## KCNA6 – Potassium voltage-gated channel subfamily A member 6 in Homo sapiens

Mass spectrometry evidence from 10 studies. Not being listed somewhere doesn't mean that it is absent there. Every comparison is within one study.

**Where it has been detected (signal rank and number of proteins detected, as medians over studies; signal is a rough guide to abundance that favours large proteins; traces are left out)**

* occipital cortex; #920 of 3800 (1 study)
* cerebellum; #1900 of 3900 (1 study)
* parietal cortex; #2000 of 3700 (1 study)
* temporal lobe; #2000 of 3800 (1 study)
* substantia nigra; #2400 of 5200 (1 study)
* frontal cortex; #2100 of 3700 (1 study)
* cerebral cortex; #3200 of 6100 (2 studies)
* white matter; #3900 of 6900 (1 study)
* cerebral organoids; #5100 of 7800 (1 study)
* Merkel cell carcinoma xenograft tumor (Homo sapiens with Mus musculus); #6900 of 11000 (1 study)

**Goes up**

* 10-week cortical organoids differentiated from human induced pluripotent stem cells vs human induced pluripotent stem cells (UCLiOO017-A-1 line); cortical organoids (IDMA medium) vs undifferentiated iPSCs: quantified only in IDMA organoid (n=3)
* human induced pluripotent stem cells 201B7 vs human dermal fibroblasts HDF1388 in culture; iPSC 201B7 vs parental dermal fibroblasts: quantified only in iPSC (n=3)

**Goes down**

* human iPSC-derived (KOLF2.1J) neurons differentiated for 21 days; HSV-1 (MOI 1, 5 days) vs mock infection: quantified only in mock 5 d (n=3)